# Protein abundance in cultured adult mouse neural stem and progenitor cells (rows 1–251 of 4020)

Neural stem and progenitor cells from the adult mouse brain were grown in culture under standard proliferating conditions and analysed as whole-cell lysates. These are control cells with an intact Yme1l gene, which encodes an inner mitochondrial membrane protease, and they received no BMP4.

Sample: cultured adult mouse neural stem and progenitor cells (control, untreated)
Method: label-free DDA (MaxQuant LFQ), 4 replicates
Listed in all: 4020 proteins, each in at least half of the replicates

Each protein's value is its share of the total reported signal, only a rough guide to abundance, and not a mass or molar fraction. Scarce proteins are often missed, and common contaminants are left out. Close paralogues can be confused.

Actg1 (Actin, cytoplasmic 2): 2.1%; Vim (Vimentin): 1.6%; Ckb (Creatine kinase B-type): 1.4%; Hsp90ab1 (Heat shock protein HSP 90-beta): 1.2%; Eno1 (Alpha-enolase): 1%; Hspa8 (Heat shock cognate 71 kDa protein): 0.96%; Eef1a1 (Elongation factor 1-alpha 1): 0.93%; H2bc4/H2bc9 (Histone H2B type 1-C/E/G): 0.89%; Tubb4b/Tubb4a (Tubulin beta-4B chain): 0.89%; Pkm (Pyruvate kinase PKM): 0.88%; Tuba1a/Tuba3a (Tubulin alpha-1A chain): 0.79%; Hnrnpa2b1 (Heterogeneous nuclear ribonucleoproteins A2/B1): 0.77%; Gapdh (Glyceraldehyde-3-phosphate dehydrogenase): 0.7%; Atp5f1b (ATP synthase F(1) complex catalytic subunit beta, mitochondrial): 0.69%; Atp5f1a (ATP synthase F(1) complex subunit alpha, mitochondrial): 0.66%; Hnrnpu (Heterogeneous nuclear ribonucleoprotein U): 0.65%; Pdia3 (Protein disulfide-isomerase A3): 0.64%; Hspa5 (Endoplasmic reticulum chaperone BiP): 0.62%.
Myh9 (Myosin-9): 0.61%; Hspd1 (60 kDa heat shock protein, mitochondrial): 0.61%; Cfl1 (Cofilin-1): 0.59%; Hnrnpa3 (Heterogeneous nuclear ribonucleoprotein A3): 0.57%; Hist1h2ap/Hist1h2ao/Hist1h2an/… (Histone H2A type 1-P): 0.54%; Mdh2 (Malate dehydrogenase, mitochondrial): 0.54%; Hsp90b1 (Endoplasmin): 0.53%; Lmnb1 (Lamin-B1): 0.52%; Serpinh1 (Serpin H1): 0.52%; H4c1 (Histone H4): 0.51%; Vcp (Transitional endoplasmic reticulum ATPase): 0.45%; Pgk1 (Phosphoglycerate kinase 1): 0.45%; P4hb (Protein disulfide-isomerase): 0.43%; Hnrnpa1 (Heterogeneous nuclear ribonucleoprotein A1): 0.43%; Cltc (Clathrin heavy chain 1): 0.43%; Hnrnpk (Heterogeneous nuclear ribonucleoprotein K): 0.41%; Ppia (Peptidyl-prolyl cis-trans isomerase A): 0.41%; Eef2 (Elongation factor 2): 0.4%.
Aco2 (Aconitate hydratase, mitochondrial): 0.4%; Slc25a5 (ADP/ATP translocase 2): 0.4%; Tkt (Transketolase): 0.39%; Fasn (Fatty acid synthase): 0.36%; Dbi (Acyl-CoA-binding protein): 0.35%; Ywhaz (14-3-3 protein zeta/delta): 0.35%; Hspa9 (Stress-70 protein, mitochondrial): 0.34%; Gpi (Glucose-6-phosphate isomerase): 0.34%; Ncl (Nucleolin): 0.34%; Ywhae (14-3-3 protein epsilon): 0.32%; Aldoa (Fructose-bisphosphate aldolase A): 0.32%; Npm1 (Nucleophosmin): 0.32%; Hnrnpm (Heterogeneous nuclear ribonucleoprotein M): 0.31%; Hnrnpl (Heterogeneous nuclear ribonucleoprotein L): 0.3%; Fabp7 (Fatty acid-binding protein, brain): 0.3%; Cse1l (Exportin-2): 0.29%; Tpi1 (Triosephosphate isomerase): 0.28%; H3c2 (Histone H3.2): 0.27%.
Sfpq (Splicing factor, proline- and glutamine-rich): 0.27%; Nes (Nestin): 0.26%; Nono (Non-POU domain-containing octamer-binding protein): 0.26%; Dync1h1 (Cytoplasmic dynein 1 heavy chain 1): 0.25%; Anxa6 (Annexin A6): 0.25%; Calr (Calreticulin): 0.24%; H1-2 (Histone H1.2): 0.23%; Hmgb1 (High mobility group protein B1): 0.23%; Tubb5 (Tubulin beta-5 chain): 0.23%; Rpl3 (Large ribosomal subunit protein uL3): 0.23%; Rrbp1 (Ribosome-binding protein 1): 0.23%; Uba1 (Ubiquitin-like modifier-activating enzyme 1): 0.23%; Phgdh (D-3-phosphoglycerate dehydrogenase): 0.23%; Msn (Moesin): 0.22%; Rpl4 (Large ribosomal subunit protein uL4): 0.22%; Hnrnpab (Heterogeneous nuclear ribonucleoprotein A/B): 0.22%; Hsp90aa1 (Heat shock protein HSP 90-alpha): 0.21%; Ganab (Neutral alpha-glucosidase AB): 0.21%.
Actc1/Acta1/Acta2/… (Actin, alpha cardiac muscle 1): 0.21%; Dpysl2 (Dihydropyrimidinase-related protein 2): 0.21%; Prdx1 (Peroxiredoxin-1): 0.21%; Rps7 (Small ribosomal subunit protein eS7): 0.21%; Hadha (Trifunctional enzyme subunit alpha, mitochondrial): 0.21%; Hnrnpa0 (Heterogeneous nuclear ribonucleoprotein A0): 0.21%; Glud1 (Glutamate dehydrogenase 1, mitochondrial): 0.21%; Eif4a1 (Eukaryotic initiation factor 4A-I): 0.2%; Ddx5 (Probable ATP-dependent RNA helicase DDX5): 0.2%; Rack1 (Small ribosomal subunit protein RACK1): 0.2%; Lgals1 (Galectin-1): 0.2%; Acat1 (Acetyl-CoA acetyltransferase, mitochondrial): 0.2%; Ldha (L-lactate dehydrogenase A chain): 0.2%; Shmt2 (Serine hydroxymethyltransferase, mitochondrial): 0.2%; Hnrnpd (Heterogeneous nuclear ribonucleoprotein D0): 0.2%; Cs (Citrate synthase, mitochondrial): 0.19%; Fabp5 (Fatty acid-binding protein 5): 0.19%; Hnrnpc (Heterogeneous nuclear ribonucleoproteins C1/C2): 0.19%.
Pebp1 (Phosphatidylethanolamine-binding protein 1): 0.19%; Aldoc (Fructose-bisphosphate aldolase C): 0.18%; Rpl5 (Large ribosomal subunit protein uL18): 0.18%; Tubb2b (Tubulin beta-2B chain): 0.18%; Stip1 (Stress-induced-phosphoprotein 1): 0.18%; Ddx39b (Spliceosome RNA helicase Ddx39b): 0.18%; Prdx2 (Peroxiredoxin-2): 0.18%; Hspa4 (Heat shock 70 kDa protein 4): 0.18%; Rps27a (Ubiquitin-ribosomal protein eS31 fusion protein): 0.18%; Trim28 (Transcription intermediary factor 1-beta): 0.18%; Rpsa (Small ribosomal subunit protein uS2): 0.18%; Ldhb (L-lactate dehydrogenase B chain): 0.18%; Sdha (Succinate dehydrogenase [ubiquinone] flavoprotein subunit, mitochondrial): 0.18%; Vdac1 (Non-selective voltage-gated ion channel VDAC1): 0.17%; Eprs1 (Bifunctional glutamate/proline--tRNA ligase): 0.17%; Flna (Filamin-A): 0.17%; Hspe1 (10 kDa heat shock protein, mitochondrial): 0.17%; Rps3a (Small ribosomal subunit protein eS1): 0.17%.
Sptan1 (Spectrin alpha chain, non-erythrocytic 1): 0.17%; Gdi2 (Rab GDP dissociation inhibitor beta): 0.17%; Ran (GTP-binding nuclear protein Ran): 0.17%; Pdia4 (Protein disulfide-isomerase A4): 0.16%; Fscn1 (Fascin): 0.16%; Cct2 (T-complex protein 1 subunit beta): 0.16%; Hip1 (Huntingtin-interacting protein 1): 0.16%; Matr3 (Matrin-3): 0.16%; Pcbp1 (Poly(rC)-binding protein 1): 0.16%; Pgam1 (Phosphoglycerate mutase 1): 0.16%; Hnrnph1 (Heterogeneous nuclear ribonucleoprotein H): 0.16%; Canx (Calnexin): 0.16%; Septin9 (Septin-9): 0.16%; Septin2 (Septin-2): 0.16%; Dhx9 (ATP-dependent RNA helicase A): 0.15%; Sptbn1 (Spectrin beta chain, non-erythrocytic 1): 0.15%; Arhgdia (Rho GDP-dissociation inhibitor 1): 0.15%; Eef1g (Elongation factor 1-gamma): 0.15%.
Nme1 (Nucleoside diphosphate kinase A): 0.15%; Lrp1 (Prolow-density lipoprotein receptor-related protein 1): 0.14%; Septin7 (Septin-7): 0.14%; Tln1 (Talin-1): 0.14%; Gnb1 (Guanine nucleotide-binding protein G(I)/G(S)/G(T) subunit beta-1): 0.14%; Tufm (Elongation factor Tu, mitochondrial): 0.14%; Psap (Prosaposin): 0.14%; Acadl (Long-chain specific acyl-CoA dehydrogenase, mitochondrial): 0.14%; Rbbp4 (Histone-binding protein RBBP4): 0.14%; Numa1 (Nuclear mitotic apparatus protein 1): 0.14%; Pabpc1 (Polyadenylate-binding protein 1): 0.14%; Rps8 (Small ribosomal subunit protein eS8): 0.14%; Cct3 (T-complex protein 1 subunit gamma): 0.14%; Cat (Catalase): 0.14%; Syncrip (Heterogeneous nuclear ribonucleoprotein Q): 0.13%; Ppp2r1a (Serine/threonine-protein phosphatase 2A 65 kDa regulatory subunit A alpha isoform): 0.13%; Tpm3 (Tropomyosin alpha-3 chain): 0.13%; Snd1 (Staphylococcal nuclease domain-containing protein 1): 0.13%.
Pfn1 (Profilin-1): 0.13%; Hnrnpf (Heterogeneous nuclear ribonucleoprotein F): 0.13%; Cct5 (T-complex protein 1 subunit epsilon): 0.13%; Tcp1 (T-complex protein 1 subunit alpha): 0.13%; Cct8 (T-complex protein 1 subunit theta): 0.13%; Tardbp (TAR DNA-binding protein 43): 0.13%; Khsrp (Far upstream element-binding protein 2): 0.13%; Eif3a (Eukaryotic translation initiation factor 3 subunit A): 0.13%; Immt (MICOS complex subunit Mic60): 0.13%; Uqcrc1 (Cytochrome b-c1 complex subunit 1, mitochondrial): 0.12%; Rpl6 (Large ribosomal subunit protein eL6): 0.12%; Etfa (Electron transfer flavoprotein subunit alpha, mitochondrial): 0.12%; Ywhaq (14-3-3 protein theta): 0.12%; Rpn1 (Dolichyl-diphosphooligosaccharide--protein glycosyltransferase subunit 1): 0.12%; Rpl12 (Large ribosomal subunit protein uL11): 0.12%; Idh2 (Isocitrate dehydrogenase [NADP], mitochondrial): 0.12%; Rpl19 (Large ribosomal subunit protein eL19): 0.12%; Calu (Calumenin): 0.12%.
Eef1d (Elongation factor 1-delta): 0.12%; Mdh1 (Malate dehydrogenase, cytoplasmic): 0.12%; Hadhb (Trifunctional enzyme subunit beta, mitochondrial): 0.12%; Anp32a (Acidic leucine-rich nuclear phosphoprotein 32 family member A): 0.12%; Hsd17b4 (Peroxisomal multifunctional enzyme type 2): 0.12%; Psat1 (Phosphoserine aminotransferase): 0.12%; Snrnp200 (U5 small nuclear ribonucleoprotein 200 kDa helicase): 0.12%; Myh10 (Myosin-10): 0.11%; Tpr (Nucleoprotein TPR): 0.11%; Ctsd (Cathepsin D): 0.11%; Pa2g4 (Proliferation-associated protein 2G4): 0.11%; Rpl10/Rpl10l (Large ribosomal subunit protein uL16): 0.11%; Cct4 (T-complex protein 1 subunit delta): 0.11%; Rpl8 (Large ribosomal subunit protein uL2): 0.11%; Prpf19 (Pre-mRNA-processing factor 19): 0.11%; Rps4x (Small ribosomal subunit protein eS4): 0.11%; Tpt1 (Translationally-controlled tumor protein): 0.11%; Calm3/Calm2/Calm1 (Calmodulin-3): 0.11%.
Ddx3x/D1Pas1 (ATP-dependent RNA helicase DDX3X): 0.11%; Rpl17 (Large ribosomal subunit protein uL22): 0.11%; Hint1 (Adenosine 5'-monophosphoramidase HINT1): 0.11%; Rpl15 (Large ribosomal subunit protein eL15): 0.11%; Pdia6 (Protein disulfide-isomerase A6): 0.11%; Kpnb1 (Importin subunit beta-1): 0.1%; Oat (Ornithine aminotransferase, mitochondrial): 0.1%; Cct6a (T-complex protein 1 subunit zeta): 0.1%; Hmgb2 (High mobility group protein B2): 0.1%; Sod1 (Superoxide dismutase [Cu-Zn]): 0.1%; Rps6 (Small ribosomal subunit protein eS6): 0.1%; Txn (Thioredoxin): 0.1%; Srsf1 (Serine/arginine-rich splicing factor 1): 0.1%; Vdac2 (Non-selective voltage-gated ion channel VDAC2): 0.1%; Ktn1 (Kinectin): 0.099%; Rps12 (Small ribosomal subunit protein eS12): 0.099%; Rps11 (Small ribosomal subunit protein uS17): 0.098%; Ephx1 (Epoxide hydrolase 1): 0.098%.
Idh3a (Isocitrate dehydrogenase [NAD] subunit alpha, mitochondrial): 0.098%; Prdx4 (Peroxiredoxin-4): 0.097%; Rpl11 (Large ribosomal subunit protein uL5): 0.096%; Hyou1 (Hypoxia up-regulated protein 1): 0.096%; Rps17 (Small ribosomal subunit protein eS17): 0.096%; Got2 (Aspartate aminotransferase, mitochondrial): 0.095%; Srsf3 (Serine/arginine-rich splicing factor 3): 0.095%; Ssb (Lupus La protein homolog): 0.095%; Dld (Dihydrolipoyl dehydrogenase, mitochondrial): 0.095%; Rps18 (Small ribosomal subunit protein uS13): 0.095%; Atp5f1c (ATP synthase F(1) complex subunit gamma, mitochondrial): 0.094%; Phb1 (Prohibitin 1): 0.093%; Rpl7a (Large ribosomal subunit protein eL8): 0.093%; Rplp2 (Large ribosomal subunit protein P2): 0.093%; Stmn1 (Stathmin): 0.093%; Rps3 (Small ribosomal subunit protein uS3): 0.093%; Actn4 (Alpha-actinin-4): 0.093%; Eif5a/Eif5a2 (Eukaryotic translation initiation factor 5A-1): 0.092%.
Prdx6 (Peroxiredoxin-6): 0.091%; Lrrc59 (Leucine-rich repeat-containing protein 59): 0.091%; Fh (Fumarate hydratase, mitochondrial): 0.091%; Pcna (Proliferating cell nuclear antigen): 0.091%; Rcc2 (Protein RCC2): 0.091%; Ppp1ca (Serine/threonine-protein phosphatase PP1-alpha catalytic subunit): 0.09%; Tmsb4x (Thymosin beta-4): 0.09%; Lrpprc (Leucine-rich PPR motif-containing protein, mitochondrial): 0.089%; Prkcsh (Glucosidase 2 subunit beta): 0.089%; Nucb1 (Nucleobindin-1): 0.089%; Aars1 (Alanine--tRNA ligase, cytoplasmic): 0.088%; Aldh1l1 (Cytosolic 10-formyltetrahydrofolate dehydrogenase): 0.088%; Gstm1 (Glutathione S-transferase Mu 1): 0.088%; Oxct1 (Succinyl-CoA:3-ketoacid coenzyme A transferase 1, mitochondrial): 0.088%; Gnai2 (Guanine nucleotide-binding protein G(i) subunit alpha-2): 0.087%; Myef2 (Myelin expression factor 2): 0.087%; Acsbg1 (Long-chain-fatty-acid--CoA ligase ACSBG1): 0.087%; Tmpo (Lamina-associated polypeptide 2, isoforms alpha/zeta): 0.087%.
Rplp0 (Large ribosomal subunit protein uL10): 0.086%; Tpm4 (Tropomyosin alpha-4 chain): 0.086%; Ogdh (2-oxoglutarate dehydrogenase complex component E1): 0.086%; Atp2a2 (Sarcoplasmic/endoplasmic reticulum calcium ATPase 2): 0.086%; Serpine2 (Glia-derived nexin): 0.085%; Ddx1 (ATP-dependent RNA helicase DDX1): 0.085%; Sf3b3 (Splicing factor 3B subunit 3): 0.084%; Pcbp2 (Poly(rC)-binding protein 2): 0.084%; Mybbp1a (Myb-binding protein 1A): 0.084%; Ppib (Peptidyl-prolyl cis-trans isomerase B): 0.083%; Top2b (DNA topoisomerase 2-beta): 0.083%; Aldh18a1 (Delta-1-pyrroline-5-carboxylate synthase): 0.083%; Septin11 (Septin-11): 0.082%; Slc25a4 (ADP/ATP translocase 1): 0.082%; Rpl23a (Large ribosomal subunit protein uL23): 0.082%; Idh1 (Isocitrate dehydrogenase [NADP] cytoplasmic): 0.082%; Pck2 (Phosphoenolpyruvate carboxykinase [GTP], mitochondrial): 0.081%.

Cytoskeletal, glycolytic and chaperone proteins dominate the top of the list. Vimentin, brain creatine kinase (Ckb) and brain fatty acid-binding protein (Fabp7) are typical of radial-glia-like neural progenitors. Fatty acid synthase and acyl-CoA-binding protein also rank high.